## Glycine max GLYMA_07G046000 Pectinesterase

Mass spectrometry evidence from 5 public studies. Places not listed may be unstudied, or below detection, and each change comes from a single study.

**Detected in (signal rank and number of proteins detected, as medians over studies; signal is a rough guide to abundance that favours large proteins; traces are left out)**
- radicle: no. 870 of 3100 (1 study)
- root: no. 1400 of 5500 (1 study)
- miso (microbial community with Glycine max): no. 780 of 1200 (1 study)
- leaf: no. 1700 of 4500 (2 studies, 800 to 2700)

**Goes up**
- flooding (2 days) vs non-flooded, in wild type — roots including hypocotyl of 4-day-old soybean seedlings, cultivar Enrei — 1.7× (n=3)